# Immunodepleted baseline serum proteome of advanced melanoma patients who did not respond to anti-PD1 therapy (human)

Serum was taken from patients with advanced melanoma at the start of anti-PD1 immunotherapy. Patients were later classed as non-responders by clinical outcome. Anti-PD1 antibodies block the PD-1 receptor on T cells, releasing a brake on antitumour immunity. Before shotgun proteomics, the serum was passed over a column that removes the twelve most abundant serum proteins, so that less abundant proteins can be seen.

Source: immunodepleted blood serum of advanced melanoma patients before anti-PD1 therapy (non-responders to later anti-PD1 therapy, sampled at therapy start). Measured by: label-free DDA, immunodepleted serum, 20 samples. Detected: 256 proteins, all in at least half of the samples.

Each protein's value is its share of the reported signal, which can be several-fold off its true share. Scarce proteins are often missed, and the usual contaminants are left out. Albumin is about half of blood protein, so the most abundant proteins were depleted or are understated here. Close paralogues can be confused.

| Gene name | Protein name | Share (%) | Detected in |
| --- | --- | --- | --- |
| C3 | Complement C3 | 16 | 20/20 |
| APOA1 | Apolipoprotein A-I | 8.3 | 20/20 |
| SERPINA1 | Alpha-1-antitrypsin | 7.1 | 20/20 |
| APOB | Apolipoprotein B-100 | 6.3 | 20/20 |
| HP | Haptoglobin | 6 | 20/20 |
| ALB | Albumin | 5.2 | 20/20 |
| HPX | Hemopexin | 4.3 | 20/20 |
| GC | Vitamin D-binding protein | 3.8 | 20/20 |
| CP | Ceruloplasmin | 3.1 | 20/20 |
| C4A | Complement C4-A | 3 | 20/20 |
| A2M | Alpha-2-macroglobulin | 2.2 | 20/20 |
| SERPINA3 | Alpha-1-antichymotrypsin | 2 | 20/20 |
| ITIH2 | Inter-alpha-trypsin inhibitor heavy chain H2 | 1.8 | 20/20 |
| APOA4 | Apolipoprotein A-IV | 1.6 | 20/20 |
| CFB | Complement factor B | 1.6 | 20/20 |
| KNG1 | Kininogen-1 | 1.3 | 20/20 |
| APOH | Beta-2-glycoprotein 1 | 1.1 | 20/20 |
| PLG | Plasminogen | 1.1 | 20/20 |
| AHSG | Alpha-2-HS-glycoprotein | 1.1 | 20/20 |
| ORM1 | Alpha-1-acid glycoprotein 1 | 1.1 | 20/20 |
| ITIH4 | Inter-alpha-trypsin inhibitor heavy chain H4 | 1.1 | 20/20 |
| ITIH1 | Inter-alpha-trypsin inhibitor heavy chain H1 | 1 | 20/20 |
| SERPING1 | Plasma protease C1 inhibitor | 1 | 20/20 |
| CFH | Complement factor H | 0.95 | 20/20 |
| A1BG | Alpha-1B-glycoprotein | 0.9 | 20/20 |
| C4BPA | C4b-binding protein alpha chain | 0.85 | 20/20 |
| TTR | Transthyretin | 0.76 | 20/20 |
| TF | Serotransferrin | 0.69 | 20/20 |
| C5 | Complement C5 | 0.69 | 20/20 |
| VTN | Vitronectin | 0.64 | 20/20 |
| SERPINC1 | Antithrombin-III | 0.61 | 20/20 |
| AFM | Afamin | 0.58 | 20/20 |
| AMBP | Protein AMBP | 0.57 | 20/20 |
| APOA2 | Apolipoprotein A-II | 0.54 | 20/20 |
| F2 | Prothrombin | 0.51 | 20/20 |
| GSN | Gelsolin | 0.47 | 20/20 |
| APOE | Apolipoprotein E | 0.45 | 20/20 |
| C9 | Complement component C9 | 0.44 | 20/20 |
| SERPIND1 | Heparin cofactor 2 | 0.42 | 20/20 |
| AZGP1 | Zinc-alpha-2-glycoprotein | 0.41 | 20/20 |
| HRG | Histidine-rich glycoprotein | 0.39 | 20/20 |
| CLU | Clusterin | 0.34 | 20/20 |
| C6 | Complement component C6 | 0.25 | 20/20 |
| LRG1 | Leucine-rich alpha-2-glycoprotein | 0.25 | 20/20 |
| CFI | Complement factor I | 0.23 | 20/20 |
| ORM2 | Alpha-1-acid glycoprotein 2 | 0.23 | 20/20 |
| APCS | Serum amyloid P-component | 0.22 | 20/20 |
| SERPINF2 | Alpha-2-antiplasmin | 0.21 | 20/20 |
| AGT | Angiotensinogen | 0.21 | 20/20 |
| KLKB1 | Plasma kallikrein | 0.21 | 20/20 |
| C7 | Complement component C7 | 0.21 | 20/20 |
| IGHG1 | Immunoglobulin heavy constant gamma 1 | 0.2 | 20/20 |
| SERPINA6 | Corticosteroid-binding globulin | 0.18 | 20/20 |
| C2 | Complement C2 | 0.17 | 20/20 |
| RBP4 | Retinol-binding protein 4 | 0.17 | 20/20 |
| APOD | Apolipoprotein D | 0.16 | 20/20 |
| HBA1 | Hemoglobin subunit alpha | 0.14 | 20/20 |
| PROS1 | Vitamin K-dependent protein S | 0.14 | 20/20 |
| ITIH3 | Inter-alpha-trypsin inhibitor heavy chain H3 | 0.14 | 20/20 |
| C1S | Complement C1s subcomponent | 0.13 | 20/20 |
| C8A | Complement component C8 alpha chain | 0.13 | 20/20 |
| C8B | Complement component C8 beta chain | 0.12 | 20/20 |
| C4B | Complement C4-B | 0.12 | 20/20 |
| SERPINF1 | Pigment epithelium-derived factor | 0.12 | 20/20 |
| C1R | Complement C1r subcomponent | 0.11 | 20/20 |
| PON1 | Serum paraoxonase/arylesterase 1 | 0.11 | 20/20 |
| C8G | Complement component C8 gamma chain | 0.11 | 20/20 |
| IGKC | Immunoglobulin kappa constant | 0.11 | 20/20 |
| FN1 | Fibronectin | 0.1 | 20/20 |
| IGLC3/IGLC2/IGLC6 | Immunoglobulin lambda constant 3 | 0.1 | 20/20 |
| APOC3 | Apolipoprotein C-III | 0.098 | 20/20 |
| IGHM | Immunoglobulin heavy constant mu | 0.094 | 20/20 |
| PGLYRP2 | N-acetylmuramoyl-L-alanine amidase | 0.092 | 20/20 |
| VWF | von Willebrand factor | 0.088 | 20/20 |
| SAA4 | Serum amyloid A-4 protein | 0.084 | 20/20 |
| CPN2 | Carboxypeptidase N subunit 2 | 0.083 | 20/20 |
| LUM | Lumican | 0.08 | 20/20 |
| ATRN | Attractin | 0.078 | 20/20 |
| C1QC | Complement C1q subcomponent subunit C | 0.077 | 20/20 |
| THBS1 | Thrombospondin-1 | 0.076 | 20/20 |
| C1QB | Complement C1q subcomponent subunit B | 0.071 | 20/20 |
| SERPINA7 | Thyroxine-binding globulin | 0.069 | 20/20 |
| IGFALS | Insulin-like growth factor-binding protein complex acid labile subunit | 0.066 | 20/20 |
| SERPINA4 | Kallistatin | 0.064 | 20/20 |
| FCN3 | Ficolin-3 | 0.064 | 20/20 |
| HABP2 | Factor VII-activating protease | 0.062 | 20/20 |
| IGHA1 | Immunoglobulin heavy constant alpha 1 | 0.059 | 20/20 |
| APOM | Apolipoprotein M | 0.053 | 20/20 |
| APOC1 | Apolipoprotein C-I | 0.051 | 20/20 |
| CD209 | CD209 antigen | 0.051 | 20/20 |
| CLEC3B | Tetranectin | 0.045 | 20/20 |
| CPN1 | Carboxypeptidase N catalytic chain | 0.045 | 20/20 |
| SAA1 | Serum amyloid A-1 protein | 0.039 | 20/20 |
| F10 | Coagulation factor X | 0.038 | 20/20 |
| APOC2 | Apolipoprotein C-II | 0.038 | 20/20 |
| LGALS3BP | Galectin-3-binding protein | 0.036 | 20/20 |
| C1QA | Complement C1q subcomponent subunit A | 0.034 | 20/20 |
| C4BPB | C4b-binding protein beta chain | 0.033 | 20/20 |
| F9 | Coagulation factor IX | 0.031 | 20/20 |
| CRP | C-reactive protein | 0.031 | 20/20 |
| CPB2 | Carboxypeptidase B2 | 0.03 | 20/20 |
| APOL1 | Apolipoprotein L1 | 0.028 | 20/20 |
| PZP | Pregnancy zone protein | 0.027 | 20/20 |
| CFHR1 | Complement factor H-related protein 1 | 0.026 | 20/20 |
| STXBP5 | Syntaxin-binding protein 5 | 0.026 | 15/20 |
| PPBP | Platelet basic protein | 0.025 | 20/20 |
| CFP | Properdin | 0.025 | 20/20 |
| HPR | Haptoglobin-related protein | 0.024 | 20/20 |
| IGHG2 | Immunoglobulin heavy constant gamma 2 | 0.022 | 20/20 |
| BTD | Biotinidase | 0.022 | 20/20 |
| F5 | Coagulation factor V | 0.022 | 20/20 |
| CNDP1 | Beta-Ala-His dipeptidase | 0.021 | 20/20 |
| ACTB/ACTG1 | Actin, cytoplasmic 1 | 0.021 | 20/20 |
| HGFAC | Hepatocyte growth factor activator serine protease | 0.02 | 20/20 |
| MASP1 | Mannan-binding lectin serine protease 1 | 0.019 | 20/20 |
| LPA | Apolipoprotein(a) | 0.019 | 20/20 |
| GPLD1 | Phosphatidylinositol-glycan-specific phospholipase D | 0.018 | 20/20 |
| BCHE | Cholinesterase | 0.016 | 20/20 |
| MST1 | Hepatocyte growth factor-like protein | 0.016 | 20/20 |
| F12 | Coagulation factor XII | 0.015 | 20/20 |
| IGHG3 | Immunoglobulin heavy constant gamma 3 | 0.015 | 20/20 |
| FETUB | Fetuin-B | 0.014 | 20/20 |
| CA1 | Carbonic anhydrase 1 | 0.014 | 20/20 |
| GPX3 | Glutathione peroxidase 3 | 0.014 | 20/20 |
| SELENOP | Selenoprotein P | 0.013 | 20/20 |
| SERPINA10 | Protein Z-dependent protease inhibitor | 0.013 | 20/20 |
| CD14 | Monocyte differentiation antigen CD14 | 0.013 | 20/20 |
| C1RL | Complement C1r subcomponent-like protein | 0.012 | 20/20 |
| MBL2 | Mannose-binding protein C | 0.011 | 20/20 |
| ECM1 | Extracellular matrix protein 1 | 0.011 | 20/20 |
| SERPINA5 | Plasma serine protease inhibitor | 0.011 | 20/20 |
| CFHR2 | Complement factor H-related protein 2 | 0.0098 | 20/20 |
| FGA | Fibrinogen alpha chain | 0.0097 | 20/20 |
| APOF | Apolipoprotein F | 0.0097 | 20/20 |
| F11 | Coagulation factor XI | 0.0095 | 20/20 |
| APOC4 | Apolipoprotein C-IV | 0.0083 | 20/20 |
| ADIPOQ | Adiponectin | 0.0081 | 20/20 |
| S100A9 | Protein S100-A9 | 0.0077 | 20/20 |
| LBP | Lipopolysaccharide-binding protein | 0.0073 | 20/20 |
| IGFBP3 | Insulin-like growth factor-binding protein 3 | 0.0071 | 20/20 |
| PRG4 | Proteoglycan 4 | 0.0071 | 20/20 |
| EFEMP1 | EGF-containing fibulin-like extracellular matrix protein 1 | 0.0069 | 20/20 |
| FCN2 | Ficolin-2 | 0.006 | 20/20 |
| PF4/PF4V1 | Platelet factor 4 | 0.0058 | 20/20 |
| GP1BA | Platelet glycoprotein Ib alpha chain | 0.0057 | 20/20 |
| CHIT1 | Chitotriosidase-1 | 0.0056 | 11/20 |
| SHBG | Sex hormone-binding globulin | 0.0055 | 20/20 |
| LCAT | Phosphatidylcholine-sterol acyltransferase | 0.0055 | 20/20 |
| PROC | Vitamin K-dependent protein C | 0.0053 | 20/20 |
| QSOX1 | Sulfhydryl oxidase 1 | 0.0049 | 20/20 |
| CRTAC1 | Cartilage acidic protein 1 | 0.0048 | 20/20 |
| JCHAIN | Immunoglobulin J chain | 0.0044 | 20/20 |
| KIF20B | Kinesin-like protein KIF20B | 0.0044 | 20/20 |
| SPARC | SPARC | 0.0043 | 20/20 |
| PI16 | Peptidase inhibitor 16 | 0.0042 | 19/20 |
| PROZ | Vitamin K-dependent protein Z | 0.0042 | 20/20 |
| CD44 | CD44 antigen | 0.0041 | 20/20 |
| TGFBI | Transforming growth factor-beta-induced protein ig-h3 | 0.0039 | 20/20 |
| CFD | Complement factor D | 0.0039 | 20/20 |
| IGHV3-7/IGHV3-21/IGHV3-48/… | Immunoglobulin heavy variable 3-7 | 0.0038 | 20/20 |
| MASP2 | Mannan-binding lectin serine protease 2 | 0.0038 | 20/20 |
| SPP2 | Secreted phosphoprotein 24 | 0.0038 | 20/20 |
| LDHB | L-lactate dehydrogenase B chain | 0.0037 | 20/20 |
| COL4A1 | Collagen alpha-1(IV) chain | 0.0036 | 20/20 |
| LCP1 | Plastin-2 | 0.0036 | 20/20 |
| S100A8 | Protein S100-A8 | 0.0036 | 20/20 |
| DBH | Dopamine beta-hydroxylase | 0.0035 | 19/20 |
| PLTP | Phospholipid transfer protein | 0.0034 | 20/20 |
| SELL | L-selectin | 0.0034 | 20/20 |
| PRDX2 | Peroxiredoxin-2 | 0.0034 | 20/20 |
| CFHR5 | Complement factor H-related protein 5 | 0.0033 | 20/20 |
| IGHG4 | Immunoglobulin heavy constant gamma 4 | 0.0032 | 19/20 |
| CD5L | CD5 antigen-like | 0.0029 | 20/20 |
| VASN | Vasorin | 0.0029 | 20/20 |
| IQUB | IQ motif and ubiquitin-like domain-containing protein | 0.0028 | 19/20 |
| PCYOX1 | Prenylcysteine oxidase 1 | 0.0026 | 20/20 |
| CFHR3 | Complement factor H-related protein 3 | 0.0026 | 20/20 |
| FBLN1 | Fibulin-1 | 0.0026 | 20/20 |
| HBD | Hemoglobin subunit delta | 0.0026 | 20/20 |
| DEFA3/DEFA1 | Neutrophil defensin 3 | 0.0025 | 20/20 |
| CRISP3 | Cysteine-rich secretory protein 3 | 0.0024 | 20/20 |
| IGLL5/IGLC1 | Immunoglobulin lambda-like polypeptide 5 | 0.0023 | 20/20 |
| COMP | Cartilage oligomeric matrix protein | 0.0021 | 20/20 |
| ALDOA | Fructose-bisphosphate aldolase A | 0.0021 | 19/20 |
| CST3 | Cystatin-C | 0.0019 | 20/20 |
| IGKV3-15/IGKV3D-15/IGKV3D-7 | Immunoglobulin kappa variable 3-15 | 0.0019 | 20/20 |
| IGHV3-30-5/IGHV3-30/IGHV3-23 | Immunoglobulin heavy variable 3-30-5 | 0.0019 | 20/20 |
| CFHR4 | Complement factor H-related protein 4 | 0.0019 | 20/20 |
| IGKV3-20 | Immunoglobulin kappa variable 3-20 | 0.0017 | 20/20 |
| LAMP2 | Lysosome-associated membrane glycoprotein 2 | 0.0016 | 20/20 |
| CDH5 | Cadherin-5 | 0.0016 | 20/20 |
| CHL1 | Neural cell adhesion molecule L1-like protein | 0.0016 | 19/20 |
| GP5 | Platelet glycoprotein V | 0.0016 | 20/20 |
| IGLV3-10/IGLV3-1 | Immunoglobulin lambda variable 3-10 | 0.0015 | 16/20 |
| LYVE1 | Lymphatic vessel endothelial hyaluronic acid receptor 1 | 0.0015 | 20/20 |
| GGH | Gamma-glutamyl hydrolase | 0.0014 | 20/20 |
| FANCB | Fanconi anemia group B protein | 0.0014 | 17/20 |
| IGF2 | Insulin-like growth factor 2 | 0.0014 | 19/20 |
| SAA2 | Serum amyloid A-2 protein | 0.0014 | 12/20 |
| CAT | Catalase | 0.0013 | 19/20 |
| ICAM1 | Intercellular adhesion molecule 1 | 0.0013 | 20/20 |
| IGHV3-74/IGHV3-66/IGHV3-53 | Immunoglobulin heavy variable 3-74 | 0.0013 | 20/20 |
| LPGAT1 | Acyl-CoA:lysophosphatidylglycerol acyltransferase 1 | 0.0012 | 20/20 |
| IL1RAP | Interleukin-1 receptor accessory protein | 0.0012 | 20/20 |
| IGHV1-69 | Immunoglobulin heavy variable 1-69 | 0.0012 | 20/20 |
| APMAP | Adipocyte plasma membrane-associated protein | 0.0012 | 19/20 |
| IGHV3-72 | Immunoglobulin heavy variable 3-72 | 0.0012 | 20/20 |
| COL6A3 | Collagen alpha-3(VI) chain | 0.0012 | 20/20 |
| IGLV1-51 | Immunoglobulin lambda variable 1-51 | 0.0011 | 13/20 |
| LTF | Lactotransferrin | 0.0011 | 15/20 |
| GOLGB1 | Golgin subfamily B member 1 | 0.001 | 16/20 |
| ANPEP | Aminopeptidase N | 0.00096 | 19/20 |
| IGHV4-38-2/IGHV4-30-4/IGHV4-61/… | Immunoglobulin heavy variable 4-38-2 | 0.0009 | 20/20 |
| VNN1 | Pantetheinase | 0.00089 | 17/20 |
| PTPRJ | Receptor-type tyrosine-protein phosphatase eta | 0.00086 | 20/20 |
| SRGN | Serglycin | 0.00086 | 18/20 |
| IGLV3-21 | Immunoglobulin lambda variable 3-21 | 0.00086 | 20/20 |
| F7 | Coagulation factor VII | 0.00082 | 19/20 |
| IGHV1-2 | Immunoglobulin heavy variable 1-2 | 0.00078 | 19/20 |
| IGFBP2 | Insulin-like growth factor-binding protein 2 | 0.00077 | 19/20 |
| GAPDH | Glyceraldehyde-3-phosphate dehydrogenase | 0.00077 | 17/20 |
| PEPD | Xaa-Pro dipeptidase | 0.00075 | 18/20 |
| CD163 | Scavenger receptor cysteine-rich type 1 protein M130 | 0.00073 | 19/20 |
| IGHA2 | Immunoglobulin heavy constant alpha 2 | 0.00073 | 19/20 |
| OLFM1 | Noelin | 0.00068 | 20/20 |
| PCOLCE | Procollagen C-endopeptidase enhancer 1 | 0.00061 | 18/20 |
| TIMP1 | Metalloproteinase inhibitor 1 | 0.0006 | 15/20 |
| PVR | Poliovirus receptor | 0.0006 | 19/20 |
| LDHA | L-lactate dehydrogenase A chain | 0.00056 | 20/20 |
| PKP1 | Plakophilin-1 | 0.00056 | 12/20 |
| MAN1A1 | Mannosyl-oligosaccharide 1,2-alpha-mannosidase IA | 0.00056 | 16/20 |
| HSPA7 | Putative heat shock 70 kDa protein 7 | 0.00055 | 19/20 |
| TNXB | Tenascin-X | 0.00055 | 20/20 |
| SCML2 | Sex comb on midleg-like protein 2 | 0.00054 | 18/20 |
| NCAM1 | Neural cell adhesion molecule 1 | 0.00052 | 15/20 |
| COLEC11 | Collectin-11 | 0.00051 | 20/20 |
| ICAM2 | Intercellular adhesion molecule 2 | 0.0005 | 20/20 |
| MCAM | Cell surface glycoprotein MUC18 | 0.0005 | 20/20 |
| YWHAZ | 14-3-3 protein zeta/delta | 0.0005 | 19/20 |
| PTGDS | Prostaglandin-H2 D-isomerase | 0.0005 | 11/20 |
| CAMP | Cathelicidin antimicrobial peptide | 0.00049 | 16/20 |
| CETP | Cholesteryl ester transfer protein | 0.00048 | 19/20 |
| NRP1 | Neuropilin-1 | 0.00045 | 18/20 |
| PON3 | Serum paraoxonase/lactonase 3 | 0.00042 | 14/20 |
| CDH13 | Cadherin-13 | 0.00041 | 19/20 |
| ATP2B1 | Plasma membrane calcium-transporting ATPase 1 | 0.00037 | 13/20 |
| LYZ | Lysozyme C | 0.00034 | 16/20 |
| APP | Amyloid-beta precursor protein | 0.00032 | 19/20 |
| LCN2 | Neutrophil gelatinase-associated lipocalin | 0.00032 | 13/20 |
| ENO1 | Alpha-enolase | 0.00031 | 15/20 |
| HLA-A/HLA-C | HLA class I histocompatibility antigen, A alpha chain | 0.00024 | 13/20 |
| FGG | Fibrinogen gamma chain | 0.00024 | 12/20 |
| BLVRB | Flavin reductase (NADPH) | 0.00021 | 10/20 |
| IGHV5-51 | Immunoglobulin heavy variable 5-51 | 0.00021 | 10/20 |
| CA2 | Carbonic anhydrase 2 | 0.00021 | 13/20 |
| FCGR3B/FCGR3A | Low affinity immunoglobulin gamma Fc region receptor III-B | 0.00018 | 19/20 |

The list is dominated by liver-secreted plasma proteins: complement factors, apolipoproteins, protease inhibitors and transport proteins such as hemopexin and vitamin D-binding protein. Values are each protein's share of the total measured signal, not absolute amounts. Depletion is incomplete, so proteins the column targets, including albumin, apolipoprotein A-I, alpha-1-antitrypsin and haptoglobin, still rank near the top and their positions reflect leftover after depletion rather than true serum levels.